MOB4 MOB-like protein phocein, Equus caballus

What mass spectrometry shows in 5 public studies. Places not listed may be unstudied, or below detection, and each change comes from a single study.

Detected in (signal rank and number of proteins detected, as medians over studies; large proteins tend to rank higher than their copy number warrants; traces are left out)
- superficial digital flexor tendon [no. 1400 of 4600 (1 study)]
- common digital extensor tendon [no. 1600 of 3800 (1 study)]
- deep digital flexor tendon [no. 1800 of 3900 (1 study)]
- myofibroblasts [no. 1800 of 3200 (1 study)]
- articular cartilage [no. 2100 of 3000 (1 study)]
- left ventricle [no. 2400 of 3600 (2 studies, 1800 to 3000)]
- left atrium [no. 2500 of 3800 (2 studies, 2100 to 3000)]
- right ventricle [no. 3100 of 4600 (1 study)]